## TNKS1BP1, Tankyrase 1 binding protein 1 in Canis lupus

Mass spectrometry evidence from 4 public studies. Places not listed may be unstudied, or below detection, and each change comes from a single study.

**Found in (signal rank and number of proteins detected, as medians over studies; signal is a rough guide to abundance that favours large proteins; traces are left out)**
• mammary tumor [rank 310 of 2000 (1 study)]
• endothelial colony-forming cells [rank 2200 of 7200 (1 study)]

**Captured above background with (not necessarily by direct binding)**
• streptavidin pull-downs of APEX2 proximity-labelled proteins from MDCK-II cells | Pals1-APEX2-EGFP with H2O2 (0 min) vs no-peroxide control | 10x (n=3)

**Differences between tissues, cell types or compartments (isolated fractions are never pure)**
• gastrointestinal mucus from dogs | duodenum vs stomach | quantified only in Stomach (n=2)